NCU02812, Uridylate kinase in Neurospora crassa [Q7SEK2]

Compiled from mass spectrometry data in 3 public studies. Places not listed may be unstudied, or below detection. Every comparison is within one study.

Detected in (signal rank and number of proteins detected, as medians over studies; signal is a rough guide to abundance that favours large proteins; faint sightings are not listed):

- cultured cells	no. 640 of 3200 (2 studies, 440 to 840)
- mycelium	no. 840 of 3600 (1 study)
- conidia	no. 850 of 3600 (1 study)